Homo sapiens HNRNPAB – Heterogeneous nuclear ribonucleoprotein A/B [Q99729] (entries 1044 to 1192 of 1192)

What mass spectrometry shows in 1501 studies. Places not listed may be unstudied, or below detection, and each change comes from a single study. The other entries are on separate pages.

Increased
- JC polyomavirus infection (day 14) vs mock infection [small extracellular vesicles from the supernatant of human iPSC-derived astrocytes]: 2.7-fold (n=4)
- JC polyomavirus infection (day 21) vs mock infection [small extracellular vesicles from the supernatant of human iPSC-derived astrocytes]: 4.8-fold (n=4)
- JC polyomavirus infection (day 28) vs mock infection [small extracellular vesicles from the supernatant of human iPSC-derived astrocytes]: 9.9-fold (n=4)
- day 7 of differentiation vs day 0 iPSCs [human Ff-I01 iPSCs differentiated into hepatocyte-like cells in 2D culture]: 1.5-fold (n=3)
- hepatocellular carcinoma tumor vs adjacent non-tumor tissue [liver tissue from patients with hepatocellular carcinoma]: 1.6-fold (n=124)
- hepatocellular carcinoma tumor vs matched adjacent non-tumor tissue [liver tissue of hepatocellular carcinoma patients]: 1.7-fold (n=8)
- lymphocyte-rich hepatocellular carcinoma vs adjacent normal tissue [formalin-fixed paraffin-embedded liver tissue from patients with hepatocellular carcinoma]: 1.8-fold (n=13)
- hepatocellular carcinoma tumor vs adjacent non-tumorous liver [immune cell-depleted cell pellets (tumor, hepatocyte and stromal cells) from liver tissue of patients with hepatocellular carcinoma]: 1.7-fold (n=29)
- acinar cell carcinoma vs normal [formalin-fixed paraffin-embedded pancreas tissue from people]: 2.4-fold (n=9)
- pancreatoblastoma vs normal [formalin-fixed paraffin-embedded pancreas tissue from people]: 2.4-fold (n=9)
- pancreatic ductal adenocarcinoma vs normal [formalin-fixed paraffin-embedded pancreas tissue from people]: 1.7-fold (n=9)
- signet ring carcinoma cells vs non-cancerous epithelial cells [laser-microdissected cells from formalin-fixed prostate tissue of a patient with signet ring cell carcinoma]: 2.4-fold (n=3)
- 12 h after enzymatic dissociation vs undissociated monolayer [human induced pluripotent stem cell-derived retinal pigment epithelium monolayers]: 1.5-fold (n=3)
- 48 h after enzymatic dissociation vs undissociated monolayer [human induced pluripotent stem cell-derived retinal pigment epithelium monolayers]: 1.7-fold (n=3)
- EZH2 inhibitor vs DMSO [human SU-DHL-6 diffuse large B cell lymphoma cells]: 1.7-fold (n=4)
- oxaliplatin vs untreated, both with scramble siRNA [human SW620 colorectal cancer cells]: 1.6-fold (n=3)
- chronic vs acute stimulation at day 6 [in vitro stimulated primary human T cells]: 1.9-fold (n=3)
- early-onset Alzheimer's disease vs age-matched cognitively unimpaired younger controls [post-mortem middle temporal lobe grey matter from human donors]: 1.5-fold (n=11)
- Sertoli cell only syndrome vs obstructive azoospermia with normal spermatogenesis [formalin-fixed paraffin-embedded testis biopsies from men with azoospermia]: 1.7-fold (n=9)
- Sertoli cell only syndrome vs hypospermatogenesis [formalin-fixed paraffin-embedded testis biopsies from men with azoospermia]: 1.6-fold (n=9)
- fibroid vs myometrium [uterine fibroid tissue from women undergoing surgery vs uterine myometrium tissue from women undergoing surgery for uterine fibroids]: 1.4-fold (n=39)

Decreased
- 6 Gy irradiation (48 h) vs untreated, in PBRM1 knockout cells [human 1BR3-hTERT immortalized fibroblasts]: 1.5-fold (n=2)
- dBET6-resistant vs parental [human A1847 ovarian cancer cells]: 2.2-fold (n=4)
- thalidomide-degrader-resistant vs parental [human A1847 ovarian cancer cells]: 1.6-fold (n=4)
- actinomycin D + nutlin-3a vs untreated [human A549 lung carcinoma cells (lysate)]: 3.2-fold (n=3)
- bleomycin (60 ug/mL, 72 h) vs DMSO control [human A549 lung adenocarcinoma cells]: 1.6-fold (n=5)
- Crohn's disease affected area vs control [ascending colon biopsies from pediatric patients]: 1.6-fold (n=32)
- osteogenic induction for 14 days vs growth medium (day 0), mock control cells [human ASC/TERT1 adipose-derived mesenchymal stem cells carrying an empty vector]: 1.6-fold (n=3)
- CHIR99021 vs untreated [concentrated conditioned medium of human bone marrow-derived multipotent stromal cells cultured in serum-free medium]: 1.8-fold (n=4)
- IFN-gamma vs untreated [concentrated conditioned medium of human bone marrow-derived multipotent stromal cells cultured in serum-free medium]: 1.8-fold (n=4)
- TWS119 (7 µmol/L) vs DMSO [chronically stimulated human primary CD8+ T cells expanded in culture]: 2.1-fold (n=3)
- day 70 vs day 0 of differentiation [human cerebral organoids derived from stem cells]: 1.6-fold (n=4)
- day 120 vs day 0 of differentiation [human cerebral organoids derived from stem cells]: 1.9-fold (n=4)
- 1% O2 vs 20% O2 for 7 days [primary human coronary artery endothelial cells cultured for 7 days]: 1.5-fold (n=5)
- neurons vs neural progenitor cells [cortical neurons differentiated from human induced pluripotent stem cells vs neural progenitor cells differentiated from human induced pluripotent stem cells]: 1.9-fold (n=6)
- cortical organoids (IDMA medium) vs undifferentiated iPSCs [10-week cortical organoids differentiated from human induced pluripotent stem cells vs human induced pluripotent stem cells (UCLiOO017-A-1 line)]: 6.5-fold (n=3)
- cortical organoids (BrainPhys medium) vs undifferentiated iPSCs [10-week cortical organoids differentiated from human induced pluripotent stem cells vs human induced pluripotent stem cells (UCLiOO017-A-1 line)]: 14-fold (n=3)
- conversion into adipocyte-like cells vs non-converted fibroblasts [normal human dermal fibroblasts cultured in vitro]: 1.9-fold (n=6)
- 30 days of differentiation vs undifferentiated stem cells [human neocortex-derived neuroepithelial stem cell cultures]: 2.9-fold (n=3)
- 60 days of differentiation vs undifferentiated stem cells [human neocortex-derived neuroepithelial stem cell cultures]: 4.4-fold (n=3)
- 90 days of differentiation vs undifferentiated stem cells [human neocortex-derived neuroepithelial stem cell cultures]: 9.5-fold (n=3)
- 120 days of differentiation vs undifferentiated stem cells [human neocortex-derived neuroepithelial stem cell cultures]: 3.4-fold (n=2)
- 3D bioreactor vs 2D plate culture, supermeres [conditioned medium of human DiFi colorectal cancer cells]: 5.8-fold (n=3)
- WEHI-092 (10 µM, 6 h) vs DMSO [human DLD-1 colorectal cancer cells]: 1.7-fold (n=5)
- WEHI-092 (6 h) vs DMSO [human DLD-1 colorectal adenocarcinoma cells]: 1.7-fold (n=5)
- Httex1 72Q vs Httex1 16Q [urea-soluble insoluble fraction of human HEK293 cells transfected with huntingtin exon 1 constructs]: 1.8-fold (n=3)
- POMGNT1 knockout vs wild type [human HEK293T cells]: 2.1-fold (n=5)
- MG132 vs DMSO in cysteine-free medium [human HEK293T cells]: 1.5-fold (n=4)
- day 12 of hepatogenic differentiation vs day 0 undifferentiated [human induced pluripotent stem cells undergoing hepatogenic differentiation]: 3-fold (n=4)
- day 12 of HC3X differentiation vs day 0 undifferentiated [human induced pluripotent stem cells undergoing hepatogenic differentiation]: 4.8-fold (n=4)
- day 20 of HC3X differentiation vs day 0 undifferentiated [human induced pluripotent stem cells undergoing hepatogenic differentiation]: 5.2-fold (n=4)
- ionizing radiation-induced senescence vs proliferating cells [human hTERT RPE-1 retinal pigment epithelial cells]: 2.8-fold (n=4)
- poliovirus (3 h) vs mock [polysomes isolated from human Huh7 cells]: 1.5-fold (n=3)
- day 7 vs day 0 of differentiation [human imBMEP-A immortalized bone marrow erythroid progenitor cells]: 1.5-fold (n=8)
- Ngn2-induced neurons (18 days) vs hiPSCs [human hiPSC-derived Ngn2-induced neurons vs human hiPSCs]: 4.7-fold (n=2)
- day 40 neurons vs undifferentiated iPSCs [human iPSC-derived NGN2-induced glial-free excitatory neurons (igNeurons) differentiated from iPSCs]: 4.6-fold (n=3)
- day 7 of neuronal induction vs undifferentiated iPSCs [human iPSC-derived cells carrying doxycycline-inducible NGN2, cultured feeder-free]: 2.2-fold (n=3)
- day 14 of neuronal induction vs undifferentiated iPSCs [human iPSC-derived cells carrying doxycycline-inducible NGN2, cultured feeder-free]: 2.8-fold (n=3)
- aneurysm tissue without thrombus vs control aorta [infrarenal abdominal aorta tissue from human adults]: 2.7-fold (n=5)
- day 60 vs day 5 of maturation, wild type [human iPSC-derived cardiomyocytes]: 2.2-fold (n=3)
- day 60 vs day 5 of maturation, cTnC D65A mutant [human iPSC-derived cardiomyocytes]: 1.9-fold (n=3)
- iPSC-derived endothelial cells (day 21) vs undifferentiated iPSCs [human iPSC-derived endothelial cells vs human induced pluripotent stem cells]: 2.7-fold (n=3)
- day 10 of neuronal differentiation vs undifferentiated iPSCs [human KOLF2.1J iPSCs differentiated into neurons in culture]: 1.5-fold (n=5)
- day 14 of neuronal differentiation vs undifferentiated iPSCs [human KOLF2.1J iPSCs differentiated into neurons in culture]: 1.9-fold (n=5)
- day 21 of neuronal differentiation vs undifferentiated iPSCs [human KOLF2.1J iPSCs differentiated into neurons in culture]: 2.4-fold (n=5)
- day 28 of neuronal differentiation vs undifferentiated iPSCs [human KOLF2.1J iPSCs differentiated into neurons in culture]: 2.6-fold (n=5)
- day 17 of differentiation vs day 0 iPSCs [human Ff-I01 iPSCs differentiated into hepatocyte-like cells in 2D culture]: 1.5-fold (n=2)
- day 21 of differentiation vs day 0 iPSCs [human Ff-I01 iPSCs differentiated into hepatocyte-like cells in 2D culture]: 2.7-fold (n=3)
- MYLIP knockdown vs non-targeting control [lysosomes isolated by Lyso-IP from human K562 CRISPRi cells (total lysosomal extract)]: 1.7-fold (n=3)
- ATP6V1E1 knockdown vs non-targeting control [lysosomes isolated by Lyso-IP from human K562 CRISPRi cells (total lysosomal extract)]: 2.5-fold (n=3)
- diabetic kidney disease vs non-diseased kidney [formalin-fixed paraffin-embedded kidney explant tissue from humans]: 3.6-fold (n=5)
- differentiation day 2 (48 h) vs proliferating myoblasts (day -1) [immortalized human KM155C25 skeletal muscle satellite cells]: 1.4-fold (n=3)
- differentiation day 3 (72 h) vs proliferating myoblasts (day -1) [immortalized human KM155C25 skeletal muscle satellite cells]: 1.9-fold (n=3)
- differentiation day 4 (96 h) vs proliferating myoblasts (day -1) [immortalized human KM155C25 skeletal muscle satellite cells]: 2-fold (n=3)
- severe alcohol-related hepatitis vs healthy liver [RIPA-soluble protein fraction of human liver tissue]: 2.7-fold (n=11)
- severe alcohol-related hepatitis vs alcohol-related cirrhosis [RIPA-soluble protein fraction of human liver tissue]: 4.7-fold (n=12)
- LNCaP prostate cancer cells vs benign RWPE-1 cells, both in MEM [human LNCaP prostate cancer cells vs human RWPE-1 benign prostate epithelial cells]: 2-fold (n=3)
- M1 macrophages vs monocytes [monocyte-derived myeloid cells from healthy human blood donors vs monocytes from healthy human blood donors]: 1.6-fold (n=3)
- TGF-β1 (10 days) vs untreated [human MCF10A cells]: 1.4-fold (n=2)
- palbociclib (7 days) vs DMSO, in serum-containing medium [human MDA-MB-231 breast cancer cells]: 2.1-fold (n=2)
- palbociclib (7 days) vs DMSO, serum-free medium for the last 24 h [human MDA-MB-231 breast cancer cells]: 1.8-fold (n=3)
- MDA-MB-231 triple-negative breast cancer cells vs non-tumorigenic MCF-10A cells [human MDA-MB-231 breast cancer cells vs human MCF-10A breast epithelial cells]: 1.6-fold (n=9)
- day 59 duct-like organoids vs day 13 pancreatic progenitors [pancreatic cells differentiated in vitro from human embryonic stem cell line HUES8]: 1.7-fold (n=3)
- PC3 prostate cancer cells vs benign RWPE-1 cells, both in MEM [human PC3 prostate cancer cells vs human RWPE-1 benign prostate epithelial cells]: 2.2-fold (n=3)
- aged vs young, no neurological disease [prefrontal cortex grey matter (Brodmann area 9) of adult men]: 2.2-fold (n=12)
- day 3 vs day 0 of neuronal induction, 2D culture [human ReNcell neural stem cells differentiated into neurons]: 1.5-fold (n=2)
- day 8 vs day 0 of neuronal induction, 2D culture [human ReNcell neural stem cells differentiated into neurons]: 2.2-fold (n=2)
- day 18 vs day 0 of neuronal induction, 2D culture [human ReNcell neural stem cells differentiated into neurons]: 2.6-fold (n=2)
- day 3 vs day 0 of neuronal induction, 3D culture [human ReNcell neural stem cells differentiated into neurons]: 1.8-fold (n=2); this study has 2 more such comparisons
- palbociclib 6 days vs 2 days [human RPE1 cells arrested in G1 with palbociclib]: 1.3-fold (n=3)
- heterozygous USP7 knockout vs wild type, differentiated [human SH-SY5Y neuroblastoma cells]: 1.5-fold (n=3)
- 2 days after wounding vs 1 day after wounding [full-thickness skin biopsies from leg wounds of healthy older adults]: 1.9-fold (n=14)
- MZ1-resistant vs parental [human SUM159 breast cancer cells]: 2-fold (n=4)
- PMA-differentiated M0 macrophages vs undifferentiated THP-1 monocytes [PMA-differentiated human THP-1 macrophages vs human THP-1 cells]: 1.6-fold (n=3)
- U266 EVs vs MM.1s EVs [extracellular vesicles from human U266 multiple myeloma cells vs extracellular vesicles from human MM.1s multiple myeloma cells]: 3.4-fold (n=3)
- aging vs control [human WI-38 fibroblast cells]: 2.5-fold

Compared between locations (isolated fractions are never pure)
- embryonal carcinoma cells vs foreskin fibroblasts [Homo sapiens]: 4.9-fold higher (n=3)
- primary adipocytes vs stromal vascular fraction [Homo sapiens]: 2.1-fold lower (n=7)
- heparin cation exchange peak vs protein extract [guanidine-HCl extracts of thoracic aortic aneurysm tissue from patients]: 9.5-fold higher (n=4)
- immune-enriched vs tumor-enriched cellular neighborhood [archival FFPE triple-negative breast cancer tissue, laser-microdissected cellular neighborhoods]: 1.8-fold lower (n=4)
- nucleus vs cytosol, resting cells [Homo sapiens CD4+ T cells]: 5.9-fold higher (n=3)
- isolated cerebral vessels vs bulk cortical tissue [cortical brain tissue of healthy adult humans]: 2.3-fold higher (n=4)
- nucleus vs cytoplasm in mock-infected cells [Homo sapiens cultured cells]: 36-fold higher (n=4)
- supermeres vs extracellular vesicle pellet, 2D culture [conditioned medium of human DiFi colorectal cancer cells]: 3-fold higher (n=3)
- embryonic stem cells vs foreskin fibroblasts [Homo sapiens]: 4-fold higher (n=3)
- fibroblasts vs iPSCs [Homo sapiens]: 1.6-fold lower (n=3)
- foreskin fibroblasts vs H9 embryonic stem cells [Homo sapiens]: 1.4-fold lower (n=3)
- foreskin fibroblasts vs HS980 embryonic stem cells [Homo sapiens]: 2-fold lower (n=3)
- nuclear vs cytoplasmic fraction, mock-infected [Homo sapiens foreskin fibroblasts]: 9.1-fold higher (n=3)
- plasma membrane vs crude membrane in hCMEC/D3 cells [Homo sapiens hCMEC/D3 cells]: 1.6-fold lower (n=3)
- nuclear fraction vs cytoplasmic fraction [Homo sapiens HEK293F cells]: 11-fold higher (n=4)
- microsomes vs cell lysate [human HEK293T cells expressing cleavable epitope-tagged REEP5]: 2.6-fold higher (n=3)
- microsomes vs cell lysate [human HEK293T cells expressing cleavable epitope-tagged SEC61b]: 3.6-fold higher (n=3)
- HUVECs vs iPSCs [Homo sapiens]: 3-fold lower (n=3)
- 100,000 g pellet vs 10,000 g pellet [extracellular vesicles from conditioned medium of human Jurkat cells]: 1.8-fold lower (n=3)
- KURAMOCHI vs OVSAHO cells [Homo sapiens]: 1.7-fold lower (n=6)
- KURAMOCHI vs CAOV3 cells [Homo sapiens]: 1.7-fold lower (n=6)
- CD44-negative GLAST-negative oligodendrocyte-like cells vs CD44-positive GLAST-positive astrocyte-like cells [sorted cells of the IDH1-mutant astrocytoma-derived line LGG275 after growth factor withdrawal]: 2.8-fold higher (n=3)
- liver sinusoidal endothelial cells vs hepatocytes [Homo sapiens]: 1.9-fold higher (n=3)
- low-density vs normal-density neutrophils, both after surgery [Homo sapiens]: 1.7-fold higher (n=4)
- MoVes vs small EVs [extracellular vesicles from human MDA-MB-231 breast cancer cells]: 3.3-fold lower (n=3)
- nucleus vs whole cell input [human neural stem cells]: 4-fold higher (n=4)
- nucleus vs cytosol [human neural stem cells]: 3.9-fold higher (n=4)
- stroma vs tumor epithelium [Homo sapiens]: 2.4-fold lower (n=15)
- PC3 vs 22RV1 cells, both vehicle controls in full medium [Homo sapiens]: 1.9-fold lower (n=2)
- skull vs pelvis [Homo sapiens]: 1.8-fold lower (n=15)
- skull vs vertebra [Homo sapiens]: 1.8-fold lower (n=15)
- spinal cord vs cerebral cortex [formalin-fixed paraffin-embedded mid-gestation human fetal brain tissue (14-16 gestational weeks)]: 3.5-fold lower (n=6)
- small extracellular vesicles vs cell lysate [human SW480 colorectal cancer cells]: 32-fold lower (n=3)
- large extracellular vesicles vs cell lysate [human SW480 colorectal cancer cells]: 28-fold lower (n=3)
- small membrane-bound remnants vs cell lysate [human SW480 colorectal cancer cells]: 18-fold lower (n=3)
- small extracellular vesicles vs cell lysate [human SW620 colorectal cancer cells]: 57-fold lower (n=3)
- large extracellular vesicles vs cell lysate [human SW620 colorectal cancer cells]: 20-fold lower (n=3)
- small membrane-bound remnants vs cell lysate [human SW620 colorectal cancer cells]: 6-fold lower (n=3)
- extracellular vesicles vs whole cell lysate [Homo sapiens trophectoderm stem cells]: 4.1-fold lower (n=6)
- whole adipose tissue vs stromal vascular fraction [Homo sapiens]: 2.2-fold lower (n=7)

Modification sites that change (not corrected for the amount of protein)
- K101 acetylation (Q99729): HDAC3 knockout with catalytically inactive HDAC3 vs wild type [human HAP1 cells]: 1.6-fold higher (n=3)
- K118 acetylation (Q99729): HDAC3 knockout with catalytically inactive HDAC3 vs wild type [human HAP1 cells]: 1.7-fold higher (n=3)
- K125 acetylation (Q99729): HDAC3 knockout with catalytically inactive HDAC3 vs wild type [human HAP1 cells]: 1.3-fold higher (n=3)
- K215 acetylation (Q99729): HDAC3 knockout with catalytically inactive HDAC3 vs wild type [human HAP1 cells]: 1.4-fold higher (n=3)
- K330 acetylation (Q99729): HDAC3 knockout with catalytically inactive HDAC3 vs wild type [human HAP1 cells]: 1.6-fold higher (n=3)
- K82 acetylation (Q99729): HDAC3 knockout with catalytically inactive HDAC3 vs wild type [human HAP1 cells]: 1.5-fold higher (n=3)
- K86 acetylation (Q99729): HDAC3 knockout with catalytically inactive HDAC3 vs wild type [human HAP1 cells]: 1.5-fold higher (n=3)
- K91 acetylation (Q99729): HDAC3 knockout with catalytically inactive HDAC3 vs wild type [human HAP1 cells]: 1.8-fold higher (n=3)
- S242 phosphorylation (Q99729): 30 min anti-IgM stimulation vs unstimulated, both with DMSO solvent [human BL-2 Burkitt lymphoma cells]: 1.7-fold lower (n=2)
- S242 phosphorylation (Q99729): Prostetin (250 nM, 1 h) vs DMSO, both stimulated with bFGF [human D425 medulloblastoma cells]: 1.3-fold lower (n=3)
- S242 phosphorylation (Q99729): DYRK1A(WT)-SFB overexpression vs parental [human RPE-1 retinal pigment epithelial cells]: 1.9-fold lower (n=4)
- S242 phosphorylation (Q99729): kinase-dead DYRK1A(K188R)-SFB vs wild-type DYRK1A-SFB overexpression [human RPE-1 retinal pigment epithelial cells]: 1.6-fold higher (n=4)
- S81 phosphorylation (Q99729): copanlisib plus subasumstat (24 h) vs vehicle control (24 h) [human pancreatic ductal adenocarcinoma cells]: 1.6-fold higher (n=3)